Protein content of the rat heart right ventricle [1-312 of 5309]

Tissue from the right ventricular free wall of healthy rats was homogenised and measured by label-free mass spectrometry after peptide fractionation. The right ventricle pumps blood into the lungs against lower pressure than the left ventricle.

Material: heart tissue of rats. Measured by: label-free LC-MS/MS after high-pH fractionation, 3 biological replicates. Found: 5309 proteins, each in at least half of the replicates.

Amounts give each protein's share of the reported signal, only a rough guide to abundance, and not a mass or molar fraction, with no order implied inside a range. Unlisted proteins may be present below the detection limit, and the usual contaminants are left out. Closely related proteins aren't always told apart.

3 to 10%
Gene	Accession	Name
Myh6	ENSRNOP00000023301	myosin, heavy chain 6, cardiac muscle, alpha

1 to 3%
Gene	Accession	Protein name
Aco2	Q9ER34	Aconitate hydratase, mitochondrial
Alb	ENSRNOP00000003921	albumin
Atp2a2	ENSRNOP00000024347	ATPase, Ca++ transporting, cardiac muscle, slow twitch 2
Atp5b	ENSRNOP00000003965	ATP synthase, H+ transporting, mitochondrial F1 complex, beta polypeptide
Atp5f1a	P15999	ATP synthase F(1) complex subunit alpha, mitochondrial
ENSRNOG00000048955	ENSRNOP00000063652	beta-globin
Hba-a2	ENSRNOP00000044233	hemoglobin, alpha 1
Idh2	ENSRNOP00000019059	isocitrate dehydrogenase 2 (NADP+), mitochondrial
Mb	Q9QZ76	Myoglobin
Mdh2	P04636	Malate dehydrogenase, mitochondrial
Mybpc3	ENSRNOP00000016652	myosin binding protein C, cardiac
Slc25a4	ENSRNOP00000014704	solute carrier family 25 (mitochondrial carrier

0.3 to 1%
Gene	Protein id	Name
Acaa2	ENSRNOP00000060140	acetyl-CoA acyltransferase 2
Acadl	P15650	Long-chain specific acyl-CoA dehydrogenase, mitochondrial
Acadvl	ENSRNOP00000024973	acyl-CoA dehydrogenase, very long chain
Acat1	P17764	Acetyl-CoA acetyltransferase, mitochondrial
Acsl1	P18163	Long-chain-fatty-acid--CoA ligase 1
Actc1	P68035	Actin, alpha cardiac muscle 1
Aldh6a1	ENSRNOP00000015545	aldehyde dehydrogenase 6 family, member A1
Aldoa	ENSRNOP00000032320	aldolase A, fructose-bisphosphate
Atp5c1	ENSRNOP00000049879	ATP synthase, H+ transporting, mitochondrial F1 complex, gamma polypeptide 1
Atp5pb	P19511	ATP synthase peripheral stalk subunit b, mitochondrial
Atp5po	Q06647	ATP synthase peripheral stalk subunit OSCP, mitochondrial
C3	ENSRNOP00000066885	complement component 3
Ckm	ENSRNOP00000022895	creatine kinase, muscle
Ckmt2	ENSRNOP00000065048	creatine kinase, mitochondrial 2
Cryab	P23928	Alpha-crystallin B chain
Cs	ENSRNOP00000034921	citrate synthase
Cycs	P62898	Cytochrome c, somatic
Dlat	P08461	Dihydrolipoyllysine-residue acetyltransferase component of pyruvate dehydrogenase complex, mitochondrial
Dld	ENSRNOP00000008980	dihydrolipoamide dehydrogenase
Eno3	P15429	Beta-enolase
ENSRNOG00000034093	ENSRNOP00000067224	Uncharacterized protein
Etfa	ENSRNOP00000020544	electron-transfer-flavoprotein, alpha polypeptide
Etfb	Q68FU3	Electron transfer flavoprotein subunit beta
Etfdh	ENSRNOP00000013262	electron-transferring-flavoprotein dehydrogenase
Fabp3	P07483	Fatty acid-binding protein, heart
Gapdh	ENSRNOP00000040878	glyceraldehyde-3-phosphate dehydrogenase
Got1	ENSRNOP00000022309	glutamic-oxaloacetic transaminase 1, soluble
Got2	ENSRNOP00000015956	glutamic-oxaloacetic transaminase 2, mitochondrial
Hadha	Q64428	Trifunctional enzyme subunit alpha, mitochondrial
Hadhb	Q60587	Trifunctional enzyme subunit beta, mitochondrial
Hsp90ab1	ENSRNOP00000026920	heat shock protein 90 alpha (cytosolic), class B member 1
Hspa9	P48721	Stress-70 protein, mitochondrial
Hspd1	P63039	60 kDa heat shock protein, mitochondrial
Ldha	P04642	L-lactate dehydrogenase A chain
Ldhb	P42123	L-lactate dehydrogenase B chain
Mdh1	O88989	Malate dehydrogenase, cytoplasmic
Mug1	ENSRNOP00000019969	murinoglobulin-2-like
Myl3	P16409	Myosin light chain 3
Myom1	ENSRNOP00000030105	myomesin 1
Myom2	ENSRNOP00000015908	myomesin 2
Ndufs1	ENSRNOP00000015851	NADH dehydrogenase (ubiquinone) Fe-S protein 1
Nnt	ENSRNOP00000029578	nicotinamide nucleotide transhydrogenase
Ogdh	Q5XI78	2-oxoglutarate dehydrogenase complex component E1
Oxct1	ENSRNOP00000063646	3-oxoacid CoA transferase 1
Pdha1l1	ENSRNOP00000019797	pyruvate dehydrogenase (lipoamide) alpha 1-like 1
Pdhb	ENSRNOP00000010545	pyruvate dehydrogenase (lipoamide) beta
Pgk1	ENSRNOP00000003390	phosphoglycerate kinase 1
Pkm	ENSRNOP00000015331	pyruvate kinase, muscle
Pygm	ENSRNOP00000028636	phosphorylase, glycogen, muscle
Sdha	ENSRNOP00000018336	succinate dehydrogenase complex, subunit A, flavoprotein (Fp)
Srl	ENSRNOP00000039064	sarcalumenin
Sucla2	ENSRNOP00000060229	succinate-CoA ligase, ADP-forming, beta subunit
Tf	ENSRNOP00000012725	transferrin
Tpi1	ENSRNOP00000067409	triosephosphate isomerase-like
Uqcrc1	Q68FY0	Cytochrome b-c1 complex subunit 1, mitochondrial
Uqcrc2	P32551	Cytochrome b-c1 complex subunit 2, mitochondrial

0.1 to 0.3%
Gene	Accession	Protein name
A1i3	ENSRNOP00000040516	C3 and PZP-like, alpha-2-macroglobulin domain containing 8
Acadm	ENSRNOP00000013238	acyl-CoA dehydrogenase, C-4 to C-12 straight chain
Acads	ENSRNOP00000001556	acyl-CoA dehydrogenase, C-2 to C-3 short chain
Acot2	ENSRNOP00000013515	acyl-CoA thioesterase 2
Acsf2	Q499N5	Medium-chain acyl-CoA ligase ACSF2, mitochondrial
Acss1	ENSRNOP00000009627	acyl-CoA synthetase short-chain family member 1
Actn2	ENSRNOP00000024098	actinin alpha 2
Adssl1	ENSRNOP00000066165	adenylosuccinate synthase like 1
Agl	ENSRNOP00000052593	amylo-alpha-1, 6-glucosidase, 4-alpha-glucanotransferase
Ahnak	ENSRNOP00000066103	AHNAK nucleoprotein
Aifm1	Q9JM53	Apoptosis-inducing factor 1, mitochondrial
Ak1	ENSRNOP00000067175	adenylate kinase 1
Akr1b1	ENSRNOP00000012879	aldo-keto reductase family 1, member B1 (aldose reductase)
Aldh2	ENSRNOP00000001816	aldehyde dehydrogenase 2 family (mitochondrial)
Anxa2	ENSRNOP00000038428	annexin A2
Anxa5	ENSRNOP00000019552	annexin A5
Anxa6	ENSRNOP00000014464	annexin A6
Atp1a1	P06685	Sodium/potassium-transporting ATPase subunit alpha-1
Atp1a2	P06686	Sodium/potassium-transporting ATPase subunit alpha-2
Atp5h	ENSRNOP00000004836	ATP synthase, H+ transporting, mitochondrial Fo complex, subunit d
Atp5i	ENSRNOP00000000072	ATP synthase, H+ transporting, mitochondrial Fo complex, subunit E
Atp5j	ENSRNOP00000002116	ATP synthase, H+ transporting, mitochondrial Fo complex, subunit F6
Atp5j2	ENSRNOP00000029426	ATP synthase, H+ transporting, mitochondrial Fo complex, subunit F2
Atp5mg	Q6PDU7	ATP synthase F(0) complex subunit g, mitochondrial
Casq2	ENSRNOP00000021846	calsequestrin 2 (cardiac muscle)
Ckb	ENSRNOP00000015122	creatine kinase, brain
Cltc	ENSRNOP00000005987	clathrin, heavy chain (Hc)
Cox4i1	ENSRNOP00000024033	cytochrome c oxidase subunit IV isoform 1
Cox5a	ENSRNOP00000025525	cytochrome c oxidase, subunit Va
Cox5b	ENSRNOP00000022487	cytochrome c oxidase subunit Vb
Cox6b1	ENSRNOP00000048723	similar to cytochrome c oxidase, subunit VIb polypeptide 1
Cox6c2	P11951	Cytochrome c oxidase subunit 6C-2
Cpt1b	Q63704	Carnitine O-palmitoyltransferase 1, muscle isoform
Cpt2	ENSRNOP00000016954	carnitine palmitoyltransferase 2
Crat	ENSRNOP00000063089	carnitine O-acetyltransferase
Crip2	P36201	Cysteine-rich protein 2
Csrp3	ENSRNOP00000019310	cysteine and glycine-rich protein 3 (cardiac LIM protein)
CYCA	ENSRNOP00000009407	TRIMCyp-like
Decr1	ENSRNOP00000011330	2,4-dienoyl CoA reductase 1, mitochondrial
Des	ENSRNOP00000026860	desmin
Dlst	ENSRNOP00000007298	dihydrolipoamide S-succinyltransferase (E2 component of 2-oxo-glutarate complex)
Dync1h1	ENSRNOP00000066312	dynein cytoplasmic 1 heavy chain 1
Ech1	ENSRNOP00000027537	enoyl CoA hydratase 1, peroxisomal
Echs1	P14604	Enoyl-CoA hydratase, mitochondrial
Eci1	ENSRNOP00000011784	enoyl-CoA delta isomerase 1
Eci2	ENSRNOP00000022022	enoyl-CoA delta isomerase 2
Eef1a2	ENSRNOP00000016947	eukaryotic translation elongation factor 1 alpha 2
Eef2	P05197	Elongation factor 2
ENSRNOG00000022637	ENSRNOP00000054786	Uncharacterized protein
ENSRNOG00000028543	ENSRNOP00000064663	Uncharacterized protein
Fabp4	ENSRNOP00000014701	fatty acid binding protein 4, adipocyte
Fh	P14408	Fumarate hydratase, mitochondrial
Flnc	D3ZHA0	Filamin-C
Gbas	ENSRNOP00000030538	glioblastoma amplified sequence
Glud1	ENSRNOP00000013789	glutamate dehydrogenase 1
Gpi	Q6P6V0	Glucose-6-phosphate isomerase
Gstm2	ENSRNOP00000025939	glutathione S-transferase mu 2
H1-4	P15865	Histone H1.4
Hadh	Q9WVK7	Hydroxyacyl-coenzyme A dehydrogenase, mitochondrial
Hbb	ENSRNOP00000048250	hemoglobin, beta
Hbb-b1	P11517	Hemoglobin subunit beta-2
Hpx	P20059	Hemopexin
Hsd17b10	ENSRNOP00000043608	hydroxysteroid (17-beta) dehydrogenase 10
Hsdl2	ENSRNOP00000056213	hydroxysteroid dehydrogenase like 2
Hspa5	ENSRNOP00000025064	heat shock protein 5
Hspb6	P97541	Heat shock protein beta-6
Hspe1	ENSRNOP00000020066	heat shock protein 1 (chaperonin 10)
Idh3a	ENSRNOP00000015102	isocitrate dehydrogenase 3 (NAD+) alpha
Idh3B	ENSRNOP00000009681	isocitrate dehydrogenase 3 (NAD+) beta
Immt	ENSRNOP00000051091	inner membrane protein, mitochondrial
Ivd	P12007	Isovaleryl-CoA dehydrogenase, mitochondrial
Ldb3	ENSRNOP00000067940	LIM domain binding 3
LOC500712	ENSRNOP00000013961	Serine protease inhibitor
Lrpprc	ENSRNOP00000008200	leucine-rich pentatricopeptide repeat containing
Mccc1	ENSRNOP00000018942	methylcrotonoyl-CoA carboxylase 1 (alpha)
Mt-co2	P00406	Cytochrome c oxidase subunit 2
Myl10	ENSRNOP00000048768	myosin, light chain 10, regulatory
Myl2	P08733	Myosin regulatory light chain 2, ventricular/cardiac muscle isoform
Naca	ENSRNOP00000066181	nascent polypeptide-associated complex alpha subunit
Ndufa10	ENSRNOP00000022089	NADH dehydrogenase (ubiquinone) 1 alpha subcomplex 10
Ndufa4	ENSRNOP00000007567	NADH dehydrogenase (ubiquinone) 1 alpha subcomplex, 4
Ndufa6	ENSRNOP00000011484	NADH dehydrogenase (ubiquinone) 1 alpha subcomplex, 6 (B14)
Ndufa9	ENSRNOP00000034135	NADH dehydrogenase (ubiquinone) 1 alpha subcomplex, 9
Ndufs2	Q641Y2	NADH dehydrogenase [ubiquinone] iron-sulfur protein 2, mitochondrial
Ndufs3	ENSRNOP00000012425	NADH dehydrogenase (ubiquinone) Fe-S protein 3
Ndufv1	ENSRNOP00000024517	NADH dehydrogenase (ubiquinone) flavoprotein 1
Ndufv2	P19234	NADH dehydrogenase [ubiquinone] flavoprotein 2, mitochondrial
Nme2	P19804	Nucleoside diphosphate kinase B
Park7	ENSRNOP00000024711	parkinson protein 7
Pcca	ENSRNOP00000054238	propionyl CoA carboxylase, alpha polypeptide
Pccb	ENSRNOP00000021657	propionyl CoA carboxylase, beta polypeptide
Pebp1	ENSRNOP00000001500	phosphatidylethanolamine binding protein 1
Pfkm	ENSRNOP00000013374	phosphofructokinase, muscle
Pgam1	P25113	Phosphoglycerate mutase 1
Pgam2	P16290	Phosphoglycerate mutase 2
Pgm1	ENSRNOP00000013785	phosphoglucomutase 1
Phb1	P67779	Prohibitin 1
Phb2	ENSRNOP00000017472	prohibitin 2
Prdx1	Q63716	Peroxiredoxin-1
Prdx2	ENSRNOP00000004799	peroxiredoxin 2
Prdx3	ENSRNOP00000015186	peroxiredoxin 3
Prdx5	ENSRNOP00000028687	peroxiredoxin 5
Prdx6	ENSRNOP00000030323	peroxiredoxin 6
Ptrf	ENSRNOP00000026783	polymerase I and transcript release factor
Pygb	ENSRNOP00000010158	phosphorylase, glycogen
Pzp	ENSRNOP00000009467	pregnancy-zone protein
RGD1303003	ENSRNOP00000001609	homolog of zebrafish ES1
Ryr2	B0LPN4	Ryanodine receptor 2
Sdhb	ENSRNOP00000010593	succinate dehydrogenase complex, subunit B, iron sulfur (Ip)
Serpina1	ENSRNOP00000012577	serpin peptidase inhibitor, clade A (alpha-1 antiproteinase, antitrypsin), member 1
Slc25a11	ENSRNOP00000005144	solute carrier family 25 (mitochondrial carrier
Slc25a12	ENSRNOP00000032909	solute carrier family 25 (aspartate/glutamate carrier), member 12
Slc25a3	ENSRNOP00000011494	solute carrier family 25 (mitochondrial carrier, phosphate carrier), member 3
Slc25a5	Q09073	ADP/ATP translocase 2
Sod1	ENSRNOP00000002885	superoxide dismutase 1, soluble
Sptan1	ENSRNOP00000042382	spectrin, alpha, non-erythrocytic 1
Sptbn1	ENSRNOP00000008210	spectrin, beta, non-erythrocytic 1
Suclg1	ENSRNOP00000007624	succinate-CoA ligase, alpha subunit
Suclg2	ENSRNOP00000060990	succinate-CoA ligase, GDP-forming, beta subunit
Tln1	ENSRNOP00000022401	talin 1
Tpm1	ENSRNOP00000024493	tropomyosin 1, alpha
Trim72	A0JPQ4	Tripartite motif-containing protein 72
Tuba1b	ENSRNOP00000006322	tubulin, alpha 1A
Tuba4a	Q5XIF6	Tubulin alpha-4A chain
Tubb4b	ENSRNOP00000013863	tubulin, beta 4B class IVb
Tufm	P85834	Elongation factor Tu, mitochondrial
Uqcrb	ENSRNOP00000048883	ubiquinol-cytochrome c reductase binding protein
Uqcrfs1	P20788	Cytochrome b-c1 complex subunit Rieske, mitochondrial
Vcl	P85972	Vinculin
Vcp	P46462	Transitional endoplasmic reticulum ATPase
Vdac1	Q9Z2L0	Non-selective voltage-gated ion channel VDAC1
Vdac2	ENSRNOP00000018462	voltage-dependent anion channel 2
Ywhae	P62260	14-3-3 protein epsilon

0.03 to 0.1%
Gene name	Accession	Protein name
Acad9	ENSRNOP00000019108	acyl-CoA dehydrogenase family, member 9
Acot13	ENSRNOP00000024878	acyl-CoA thioesterase 13
Actb	ENSRNOP00000044296	actin, beta
Ahsg	P24090	Alpha-2-HS-glycoprotein
Ak2	ENSRNOP00000000134	adenylate kinase 2
Aldh5a1	ENSRNOP00000035601	aldehyde dehydrogenase 5 family, member A1
Aldh9a1	ENSRNOP00000005611	aldehyde dehydrogenase 9 family, member A1
Anxa11	ENSRNOP00000014940	annexin A11
Apoa1	P04639	Apolipoprotein A-I
Aprt	ENSRNOP00000061449	adenine phosphoribosyl transferase
Atic	ENSRNOP00000021105	5-aminoimidazole-4-carboxamide ribonucleotide formyltransferase/IMP cyclohydrolase
Atp1b1	ENSRNOP00000003932	ATPase, Na+/K+ transporting, beta 1 polypeptide
Atp5d	ENSRNOP00000020670	ATP synthase, H+ transporting, mitochondrial F1 complex, delta subunit
Atp5mk	Q9JJW3	ATP synthase F(0) complex subunit k, mitochondrial
Bcat2	ENSRNOP00000028474	branched chain amino acid transaminase 2, mitochondrial
Bckdha	ENSRNOP00000027995	branched chain ketoacid dehydrogenase E1, alpha polypeptide
Ca1	B0BNN3	Carbonic anhydrase 1
Ca2	P27139	Carbonic anhydrase 2
Calm3	ENSRNOP00000063822	calmodulin 2
Cand1	P97536	Cullin-associated NEDD8-dissociated protein 1
Cat	P04762	Catalase
Cbr1	ENSRNOP00000064050	carbonyl reductase
Cd36	ENSRNOP00000058398	CD36 molecule (thrombospondin receptor)
Cfl1	ENSRNOP00000059624	cofilin 1, non-muscle
Cisd1	ENSRNOP00000000749	CDGSH iron sulfur domain 1
Coq8a	Q5BJQ0	Atypical kinase COQ8A, mitochondrial
Coq9	ENSRNOP00000021716	coenzyme Q9
Ctnna1	ENSRNOP00000008041	catenin (cadherin-associated protein), alpha 1, 102kDa
Cyc1	ENSRNOP00000017067	cytochrome c-1
Dbt	ENSRNOP00000020267	dihydrolipoamide branched chain transacylase E2
Dmd	P11530	Dystrophin
Dpysl2	P47942	Dihydropyrimidinase-related protein 2
Ehd1	Q641Z6	EH domain-containing protein 1
Ehd2	Q4V8H8	EH domain-containing protein 2
ENSRNOG00000000146	ENSRNOP00000061086	nebulette
ENSRNOG00000020602	ENSRNOP00000027980	NADH dehydrogenase (ubiquinone) 1 alpha subcomplex, 13
ENSRNOG00000047158	ENSRNOP00000064790	selenium binding protein 1
ENSRNOG00000049394	ENSRNOP00000066688	NADH dehydrogenase (ubiquinone) Fe-S protein 6
Fga	ENSRNOP00000060007	fibrinogen alpha chain
Fhl2	O35115	Four and a half LIM domains protein 2
Flna	ENSRNOP00000062690	filamin A, alpha
Gc	ENSRNOP00000004174	group specific component
Gdi2	ENSRNOP00000024952	GDP dissociation inhibitor 2
Gpd1	ENSRNOP00000026200	glycerol-3-phosphate dehydrogenase 1 (soluble)
Gpx1	P04041	Glutathione peroxidase 1
H2b	ENSRNOP00000067422	histone cluster 1, H2bc-like 1
Hba-a3	ENSRNOP00000041451	globin, alpha
Hibadh	ENSRNOP00000011069	3-hydroxyisobutyrate dehydrogenase
Hibch	Q5XIE6	3-hydroxyisobutyryl-CoA hydrolase, mitochondrial
Hint1	ENSRNOP00000000772	histidine triad nucleotide binding protein 1
Hist1h4b	ENSRNOP00000067813	histone cluster 1, H4b
Hk1	ENSRNOP00000066611	hexokinase 1
Hnrnpa2b1	ENSRNOP00000015152	heterogeneous nuclear ribonucleoprotein A2/B1
Hp	ENSRNOP00000049003	haptoglobin
Hprt1	ENSRNOP00000043388	hypoxanthine phosphoribosyltransferase 1
Hspa4	ENSRNOP00000023628	heat shock protein 4
Hspb1	ENSRNOP00000032902	heat shock protein B1
Hspg2	ENSRNOP00000052803	perlecan (heparan sulfate proteoglycan 2)
Idh3g	ENSRNOP00000053220	isocitrate dehydrogenase 3 (NAD), gamma
Iffo2	ENSRNOP00000062857	taste receptor, type 1, member 2
Jup	Q6P0K8	Junction plakoglobin
Lama2	ENSRNOP00000014917	laminin, alpha 2
Lamb1	ENSRNOP00000008321	laminin, beta 1
Lamc1	ENSRNOP00000003605	laminin, gamma 1
Letm1	Q5XIN6	Mitochondrial proton/calcium exchanger protein
Lgals1	P11762	Galectin-1
Lmna	ENSRNOP00000026705	lamin A/C
Lonp1	Q924S5	Lon protease homolog, mitochondrial
Macrod1	ENSRNOP00000028749	MACRO domain containing 1
Mccc2	Q5XIT9	Methylcrotonoyl-CoA carboxylase beta chain, mitochondrial
Mpc2	P38718	Mitochondrial pyruvate carrier 2
Mpst	P97532	3-mercaptopyruvate sulfurtransferase
Msn	ENSRNOP00000068359	moesin
Myh4	ENSRNOP00000046362	myosin, heavy chain 4, skeletal muscle
Myh7	ENSRNOP00000024186	myosin, heavy chain 7, cardiac muscle, beta
Mylk3	E9PT87	Myosin light chain kinase 3
Ndrg2	ENSRNOP00000042949	NDRG family member 2
Ndufa8	ENSRNOP00000050148	NADH dehydrogenase (ubiquinone) 1 alpha subcomplex, 8
Ndufb10	ENSRNOP00000019624	NADH dehydrogenase (ubiquinone) 1 beta subcomplex, 10
Ndufb4	ENSRNOP00000003674	similar to NADH dehydrogenase (ubiquinone) 1 beta subcomplex, 4, 15kDa
Ndufs4	Q5XIF3	NADH dehydrogenase [ubiquinone] iron-sulfur protein 4, mitochondrial
Ndufs5b	ENSRNOP00000048968	NADH dehydrogenase (ubiquinone) Fe-S protein 5
Ndufs7	ENSRNOP00000037256	NADH dehydrogenase (ubiquinone) Fe-S protein 7
Nid1	ENSRNOP00000003349	nidogen 1
Opa1	ENSRNOP00000059078	optic atrophy 1
P4hb	P04785	Protein disulfide-isomerase
Pdia3	ENSRNOP00000020478	protein disulfide isomerase family A, member 3
Pfn1	P62963	Profilin-1
Plin4	ENSRNOP00000065507	perilipin 4
Ppp2r1a	ENSRNOP00000015019	protein phosphatase 2, regulatory subunit A, alpha
Prkar1a	ENSRNOP00000067771	protein kinase, cAMP-dependent, regulatory, type I, alpha
Psme1	ENSRNOP00000025887	proteasome (prosome, macropain) activator subunit 1
Rps27a	P62982	Ubiquitin-ribosomal protein eS31 fusion protein
Serpina3c	ENSRNOP00000013896	serine (or cysteine) proteinase inhibitor, clade A, member 3C
Serpinc1	ENSRNOP00000003748	serpin peptidase inhibitor, clade C (antithrombin), member 1
Slc25a13	ENSRNOP00000013816	solute carrier family 25 (aspartate/glutamate carrier), member 13
Slc25a20	ENSRNOP00000027520	solute carrier family 25 (carnitine/acylcarnitine translocase), member 20
Smyd1	ENSRNOP00000009184	SET and MYND domain containing 1
Sod2	P07895	Superoxide dismutase [Mn], mitochondrial
Tnnt2	ENSRNOP00000049297	troponin T type 2 (cardiac)
Uba1	ENSRNOP00000033950	ubiquitin-like modifier activating enzyme 1
Ugp2	ENSRNOP00000063786	UDP-glucose pyrophosphorylase 2
Uqcrq	ENSRNOP00000065074	ubiquinol-cytochrome c reductase, complex III subunit VII
Vdac3	ENSRNOP00000046203	voltage-dependent anion channel 3
Vim	ENSRNOP00000024430	vimentin
Vwa8	ENSRNOP00000013780	von Willebrand factor A domain containing 8
Wdr1	Q5RKI0	WD repeat-containing protein 1
Ywhag	P61983	14-3-3 protein gamma
Ywhah	ENSRNOP00000024388	tyrosine 3-monooxygenase/tryptophan 5-monooxygenase activation protein, eta
Ywhaz	ENSRNOP00000030885	tyrosine 3-monooxygenase/tryptophan 5-monooxygenase activation protein, zeta

Myh6, the fast alpha myosin heavy chain that dominates the rodent heart, is the top protein. It is followed by mitochondrial ATP synthase, citric acid cycle and fatty acid oxidation enzymes and the ventricular light chain Myl3. Albumin, globins and transferrin are derived from blood in the tissue.